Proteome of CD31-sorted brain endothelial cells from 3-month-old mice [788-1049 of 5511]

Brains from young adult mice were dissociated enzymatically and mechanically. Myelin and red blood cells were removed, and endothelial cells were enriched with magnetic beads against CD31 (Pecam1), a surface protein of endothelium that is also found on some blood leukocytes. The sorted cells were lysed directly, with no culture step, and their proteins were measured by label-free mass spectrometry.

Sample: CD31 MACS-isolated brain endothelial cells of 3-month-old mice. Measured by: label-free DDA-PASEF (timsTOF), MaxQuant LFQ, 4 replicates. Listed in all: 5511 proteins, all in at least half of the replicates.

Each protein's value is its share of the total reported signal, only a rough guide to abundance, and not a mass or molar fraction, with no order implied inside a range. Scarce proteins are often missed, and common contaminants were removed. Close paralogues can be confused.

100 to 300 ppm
Aladin (Aaas); ATP-binding cassette sub-family C member 4 (Abcc4); ATP-binding cassette sub-family F member 2 (Abcf2); Lysophosphatidylserine lipase ABHD12 (Abhd12); Putative protein-lysine deacylase ABHD14B (Abhd14b); Complex I assembly factor ACAD9, mitochondrial (Acad9); Short-chain specific acyl-CoA dehydrogenase, mitochondrial (Acads); Angiotensin-converting enzyme 2 (Ace2); Apoptotic chromatin condensation inducer in the nucleus (Acin1); Acyl-coenzyme A thioesterase 13 (Acot13); Disintegrin and metalloproteinase domain-containing protein 10 (Adam10); Gamma-adducin (Add3); Adenosine kinase (Adk); Afadin (Afdn); Acylglycerol kinase, mitochondrial (Agk); Adenylate kinase 2, mitochondrial (Ak2).
Delta-aminolevulinic acid dehydratase (Alad); Fructose-bisphosphate aldolase C (Aldoc); AP-1 complex subunit beta-1 (Ap1b1); AP-2 complex subunit alpha-1 (Ap2a1); AP-3 complex subunit sigma-1 (Ap3s1); MICOS complex subunit Mic26 (Apoo); MICOS complex subunit Mic27 (Apool); ADP-ribosylation factor 5 (Arf5); ADP-ribosylation factor 6 (Arf6); Rho GTPase-activating protein 18 (Arhgap18); Actin-related protein 2/3 complex subunit 2 (Arpc2); Actin-related protein 2/3 complex subunit 5 (Arpc5); Arsenite methyltransferase (As3mt); Sodium/potassium-transporting ATPase subunit alpha-3 (Atp1a3); V-type proton ATPase subunit B, brain isoform (Atp6v1b2); V-type proton ATPase subunit G 1 (Atp6v1g1).
V-type proton ATPase subunit H (Atp6v1h); Methylglutaconyl-CoA hydratase, mitochondrial (Auh); Serine hydrolase BPHL (Bphl); 3'(2'),5'-bisphosphate nucleotidase 1 (Bpnt1); F-actin-capping protein subunit alpha-1 (Capza1); Caskin-1 (Caskin1); Catalase (Cat); Carbonyl reductase [NADPH] 1 (Cbr1); T-complex protein 1 subunit gamma (Cct3); T-complex protein 1 subunit eta (Cct7); T-complex protein 1 subunit theta (Cct8); CD2-associated protein (Cd2ap); Hsp90 co-chaperone Cdc37 (Cdc37); CDP-diacylglycerol--inositol 3-phosphatidyltransferase (Cdipt); Chitinase-like protein 3 (Chil3); Charged multivesicular body protein 5 (Chmp5).
CDGSH iron-sulfur domain-containing protein 2 (Cisd2); ATP-dependent Clp protease proteolytic subunit, mitochondrial (Clpp); Clathrin light chain A (Clta); Coatomer subunit alpha (Copa); Coatomer subunit gamma-1 (Copg1); Carnitine O-palmitoyltransferase 2, mitochondrial (Cpt2); Adapter molecule crk (Crk); Crooked neck-like protein 1 (Crnkl1); Rootletin (Crocc); Casein kinase II subunit alpha (Csnk2a1); Cystatin-C (Cst3); Src substrate cortactin (Cttn); NADH-cytochrome b5 reductase 1 (Cyb5r1); Drebrin-like protein (Dbnl); Lipoamide acyltransferase component of branched-chain alpha-keto acid dehydrogenase complex, mitochondrial (Dbt); m7GpppX diphosphatase (Dcps).
DNA damage-binding protein 1 (Ddb1); ATP-dependent RNA helicase DDX1 (Ddx1); Probable ATP-dependent RNA helicase DDX17 (Ddx17); Sphingolipid delta(4)-desaturase/C4-monooxygenase DES2 (Degs2); Protein DEK (Dek); ATP-dependent RNA helicase DHX15 (Dhx15); Disks large homolog 1 (Dlg1); DnaJ homolog subfamily C member 9 (Dnajc9); Dedicator of cytokinesis protein 9 (Dock9); Dynein light chain roadblock-type 1 (Dynlrb1); Dysferlin (Dysf); Eukaryotic translation initiation factor 1 (Eif1); Eukaryotic translation initiation factor 3 subunit G (Eif3g); Eukaryotic translation initiation factor 3 subunit M (Eif3m); Eukaryotic translation initiation factor 4H (Eif4h); Eukaryotic translation initiation factor 5A-1 (Eif5a).
Echinoderm microtubule-associated protein-like 2 (Eml2); Endonuclease domain-containing 1 protein (Endod1); EGF domain-specific O-linked N-acetylglucosamine transferase (Eogt); Epsin-3 (Epn3); Peptidyl-prolyl cis-trans isomerase FKBP2 (Fkbp2); Far upstream element-binding protein 1 (Fubp1); Ras GTPase-activating protein-binding protein 1 (G3bp1); Lysosomal alpha-glucosidase (Gaa); Glycine cleavage system H protein, mitochondrial (Gcsh); Vitamin K-dependent gamma-carboxylase (Ggcx); Glutaredoxin-3 (Glrx3); Glutaredoxin-related protein 5, mitochondrial (Glrx5); Guanine nucleotide-binding protein G(o) subunit alpha (Gnao1); Guanine nucleotide-binding protein G(q) subunit alpha (Gnaq); Guanine nucleotide-binding protein G(I)/G(S)/G(O) subunit gamma-2 (Gng2); Golgi reassembly-stacking protein 2 (Gorasp2).
Aspartate aminotransferase, cytoplasmic (Got1); Glyoxylate reductase/hydroxypyruvate reductase (Grhpr); Glutathione S-transferase kappa 1 (Gstk1); Glutathione S-transferase Mu 5 (Gstm5); H-2 class I histocompatibility antigen, L-D alpha chain (H2-L); Haloacid dehalogenase-like hydrolase domain-containing protein 2 (Hdhd2); Huntingtin-interacting protein 1 (Hip1); Interleukin-1 receptor type 1 (Il1r1); Interleukin enhancer-binding factor 2 (Ilf2); Interleukin enhancer-binding factor 3 (Ilf3); Phosphatidylinositol 3,4,5-trisphosphate 5-phosphatase 1 (Inpp5d); KN motif and ankyrin repeat domain-containing protein 2 (Kank2); KN motif and ankyrin repeat domain-containing protein 3 (Kank3); BTB/POZ domain-containing protein KCTD12 (Kctd12); Alpha-ketoglutarate dehydrogenase component 4 (Kgd4); KH domain-containing, RNA-binding, signal transduction-associated protein 1 (Khdrbs1).
Far upstream element-binding protein 2 (Khsrp); LIM and senescent cell antigen-like-containing domain protein 1 (Lims1); Lipoma-preferred partner homolog (Lpp); U6 snRNA-associated Sm-like protein LSm5 (Lsm5); Putative RNA-binding protein Luc7-like 2 (Luc7l2); Lymphocyte antigen 6A-2/6E-1 (Ly6a); Acyl-protein thioesterase 1 (Lypla1); Protein mago nashi homolog (Magoh/Magohb); Myristoylated alanine-rich C-kinase substrate (Marcks); LRP chaperone MESD (Mesd); Microsomal glutathione S-transferase 1 (Mgst1); MICOS complex subunit Mic10 (Micos10); Mitochondrial pyruvate carrier 2 (Mpc2); S-methyl-5'-thioadenosine phosphorylase (Mtap); C-1-tetrahydrofolate synthase, cytoplasmic (Mthfd1); NADH-ubiquinone oxidoreductase chain 4 (Mtnd4).
Metaxin-2 (Mtx2); Myb-binding protein 1A (Mybbp1a); Myosin regulatory light polypeptide 9 (Myl9); Myosin light chain kinase, smooth muscle (Mylk); Nucleosome assembly protein 1-like 1 (Nap1l1); Nucleosome assembly protein 1-like 4 (Nap1l4); ATP-dependent (S)-NAD(P)H-hydrate dehydratase (Naxd); Protein NDRG2 (Ndrg2); NADH dehydrogenase [ubiquinone] 1 alpha subcomplex subunit 11 (Ndufa11); NADH dehydrogenase [ubiquinone] 1 alpha subcomplex subunit 6 (Ndufa6); NADH dehydrogenase [ubiquinone] 1 alpha subcomplex subunit 7 (Ndufa7); NADH dehydrogenase [ubiquinone] 1 beta subcomplex subunit 11, mitochondrial (Ndufb11); NADH dehydrogenase [ubiquinone] 1 beta subcomplex subunit 3 (Ndufb3); Nestin (Nes); Protein Niban 1 (Niban1); Neuropilin-1 (Nrp1).
NSFL1 cofactor p47 (Nsfl1c); Nucleobindin-1 (Nucb1); Nuclear pore complex protein Nup93 (Nup93); Prolyl 4-hydroxylase subunit alpha-1 (P4ha1); Proliferation-associated protein 2G4 (Pa2g4); Polyadenylate-binding protein 1 (Pabpc1); Platelet-activating factor acetylhydrolase IB subunit alpha2 (Pafah1b2); Poly(rC)-binding protein 2 (Pcbp2); Protein-L-isoaspartate(D-aspartate) O-methyltransferase (Pcmt1); Prenylcysteine oxidase 1 (Pcyox1); 28 kDa heat- and acid-stable phosphoprotein (Pdap1); Programmed cell death 6-interacting protein (Pdcd6ip); Pyruvate dehydrogenase protein X component, mitochondrial (Pdhx); Peroxisomal membrane protein PEX14 (Pex14); ATP-dependent 6-phosphofructokinase, platelet type (Pfkp); 6-phosphogluconate dehydrogenase, decarboxylating (Pgd).
6-phosphogluconolactonase (Pgls); Phosphopentomutase (Pgm2); Cytoplasmic phosphatidylinositol transfer protein 1 (Pitpnc1); Presequence protease, mitochondrial (Pitrm1); Serine/threonine-protein phosphatase PP1-beta catalytic subunit (Ppp1cb); Protein phosphatase 1 regulatory subunit 1B (Ppp1r1b); cAMP-dependent protein kinase type II-alpha regulatory subunit (Prkar2a); cAMP-dependent protein kinase type II-beta regulatory subunit (Prkar2b); Pre-mRNA-processing-splicing factor 8 (Prpf8); PC4 and SFRS1-interacting protein (Psip1); Proteasome subunit alpha type-1 (Psma1); Proteasome subunit alpha type-3 (Psma3); Proteasome subunit alpha type-5 (Psma5); Proteasome subunit alpha type-6 (Psma6); Proteasome subunit alpha type-7 (Psma7); Proteasome subunit beta type-1 (Psmb1).
Proteasome subunit beta type-2 (Psmb2); 26S proteasome regulatory subunit 7 (Psmc2); 26S proteasome regulatory subunit 6B (Psmc4); Proteasome activator complex subunit 1 (Psme1); Poly(U)-binding-splicing factor PUF60 (Puf60); Ras-related protein Rab-10 (Rab10); Ras-related protein Rab-18 (Rab18); Ras-related protein Rab-21 (Rab21); Ras-related protein Rab-5C (Rab5c); Ras-related protein Ral-B (Ralb); Serine hydrolase RBBP9 (Rbbp9); RNA-binding protein 3 (Rbm3); RNA-binding protein 8A (Rbm8a); Regulator of chromosome condensation (Rcc1); Rho-related GTP-binding protein RhoG (Rhog); 2-iminobutanoate/2-iminopropanoate deaminase (Rida).
Large ribosomal subunit protein uL13 (Rpl13a); Large ribosomal subunit protein eL15 (Rpl15); Large ribosomal subunit protein eL20 (Rpl18a); Large ribosomal subunit protein eL21 (Rpl21); Large ribosomal subunit protein eL36 (Rpl36); Regulation of nuclear pre-mRNA domain-containing protein 1B (Rprd1b); Small ribosomal subunit protein eS17 (Rps17); Small ribosomal subunit protein eS26 (Rps26); Small ribosomal subunit protein uS14 (Rps29); Small ribosomal subunit protein eS6 (Rps6); Small ribosomal subunit protein uS4 (Rps9); Sorting and assembly machinery component 50 homolog (Samm50); Secretory carrier-associated membrane protein 1 (Scamp1); Lysosome membrane protein 2 (Scarb2); Saccharopine dehydrogenase-like oxidoreductase (Sccpdh); Sterol carrier protein 2 (Scp2).
Succinate dehydrogenase cytochrome b560 subunit, mitochondrial (Sdhc); Signal peptidase complex catalytic subunit SEC11A (Sec11a); Vesicle-trafficking protein SEC22b (Sec22b); Protein transport protein Sec23A (Sec23a); Selenoprotein F (Selenof); Septin-4 (Septin4); Antithrombin-III (Serpinc1); Splicing factor 3B subunit 1 (Sf3b1); Splicing factor 3B subunit 2 (Sf3b2); Mitochondrial glutamate carrier 2 (Slc25a18); Choline transporter-like protein 1 (Slc44a1); Sodium- and chloride-dependent GABA transporter 3 (Slc6a11); Solute carrier organic anion transporter family member 1A6 (Slco1a6); Staphylococcal nuclease domain-containing protein 1 (Snd1); U2 small nuclear ribonucleoprotein A' (Snrpa1); U1 small nuclear ribonucleoprotein C (Snrpc).
Small nuclear ribonucleoprotein E (Snrpe); Sorting nexin-5 (Snx5); Vinexin (Sorbs3); Sorbitol dehydrogenase (Sord); Signal peptidase complex subunit 2 (Spcs2); Sulfide:quinone oxidoreductase, mitochondrial (Sqor); Translocon-associated protein subunit alpha (Ssr1); Translocon-associated protein subunit delta (Ssr4); Hsc70-interacting protein (St13); Stomatin-like protein 2, mitochondrial (Stoml2); SUN domain-containing protein 2 (Sun2); T-complex protein 1 subunit alpha (Tcp1); Tight junction protein 2 (Tjp2); Transmembrane protein 43 (Tmem43); Tropomodulin-3 (Tmod3); Methyltransferase like 7A1 (Tmt1a).
Thioredoxin-related transmembrane protein 1 (Tmx1); Protein disulfide-isomerase TMX3 (Tmx3); Tensin-2 (Tns2); Tropomyosin alpha-3 chain (Tpm3); Heat shock protein 75 kDa, mitochondrial (Trap1); TSC22 domain family protein 1 (Tsc22d1); Tubulin alpha-4A chain (Tuba4a); Tubulin beta-2A chain (Tubb2a); Tubulin beta-4A chain (Tubb4a); Twinfilin-1 (Twf1); Twinfilin-2 (Twf2); Thioredoxin, mitochondrial (Txn2); Thioredoxin domain-containing protein 12 (Txndc12); Thioredoxin domain-containing protein 17 (Txndc17); Splicing factor U2AF 35 kDa subunit (U2af1); Vesicle-associated membrane protein-associated protein B (Vapb).
Deubiquitinating protein VCPIP1 (Vcpip1); VPS35 endosomal protein-sorting factor-like (Vps35l); Tryptophan--tRNA ligase, cytoplasmic (Wars1); WD repeat and FYVE domain-containing protein 3 (Wdfy3); Exportin-1 (Xpo1); Zinc finger protein 638 (Znf638).